Title: Salmo salar LOC106611802 Saxitoxin and tetrodotoxin-binding protein 1-like

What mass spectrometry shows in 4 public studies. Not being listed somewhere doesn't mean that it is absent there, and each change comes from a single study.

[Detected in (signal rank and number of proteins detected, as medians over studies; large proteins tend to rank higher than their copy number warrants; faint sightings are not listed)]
- blood plasma  no. 70 of 370 (1 study)
- pituitary gland  no. 640 of 9400 (1 study)
- blood serum  no. 150 of 440 (1 study)
- telencephalon  no. 1400 of 9700 (1 study)
- skin mucus  no. 460 of 860 (1 study)
- medulla oblongata  no. 1700 of 9100 (1 study)
- optic tectum  no. 1800 of 9400 (1 study)
- cerebellum  no. 2300 of 9300 (1 study)